Title: Lipolysis-stimulated lipoprotein receptor (Lsr), Rattus norvegicus

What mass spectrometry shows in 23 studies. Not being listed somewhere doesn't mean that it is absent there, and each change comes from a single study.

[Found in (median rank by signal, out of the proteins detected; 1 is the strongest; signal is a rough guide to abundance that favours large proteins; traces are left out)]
Sertoli cells — no. 910 of 4400 (1 study)
heart primordium — no. 2000 of 7200 (1 study)
glomerulus — no. 2300 of 6200 (1 study)
liver — no. 1800 of 3500 (7 studies, 1300 to 2800)
INS-1 832/13 cells — no. 1700 of 3200 (1 study)
cultured neuronal cells — no. 2700 of 6300 (1 study)
INS-1E cells — no. 3500 of 10000 (1 study)
kidney tubules — no. 2700 of 5900 (1 study)
INS-1 cells — no. 2500 of 5000 (1 study)
testis — no. 2400 of 4200 (2 studies, 1800 to 3100)
kidney — no. 3000 of 6200 (4 studies, 1600 to 4100)
primitive heart tube — no. 3300 of 7100 (1 study)
submandibular gland — no. 3100 of 4700 (1 study)
cardiomyocytes — no. 3700 of 5500 (1 study)
neurointermediate lobe of pituitary — no. 4600 of 7400 (2 studies, 4600 to 4700)

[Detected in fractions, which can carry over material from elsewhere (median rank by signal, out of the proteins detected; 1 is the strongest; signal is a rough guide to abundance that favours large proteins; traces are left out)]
cultured neuronal cells, culture medium — no. 800 of 2900 (1 study)
INS-1E cells, nucleus — no. 1900 of 9300 (1 study)
liver, microsomes — no. 1600 of 5400 (1 study)

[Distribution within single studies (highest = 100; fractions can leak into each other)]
heart 100, liver 13, skeletal muscle 10, kidney 9, down to testis 6
fractions of INS-1E cells: nucleus 100, membranes 43, whole 34, cytoplasm 4

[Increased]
secreted proteins in the culture medium of rat PC12 cells | VAMP7 knockout vs wild type | 3.5-fold (n=3)

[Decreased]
rat INS-1E insulinoma cells | thapsigargin 200 nM (24 h) vs untreated | 1.4-fold (n=2)

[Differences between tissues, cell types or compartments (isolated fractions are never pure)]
Rattus norvegicus INS-1E cells | cytoplasm vs total lysate | 11-fold lower (n=3)
Rattus norvegicus INS-1E cells | nucleus vs total lysate | 2.8-fold higher (n=3)
Rattus norvegicus | liver vs brain | quantified only in liver (n=8, technical repeats)
Rattus norvegicus | skeletal muscle vs heart | 8.3-fold lower (n=8, technical repeats)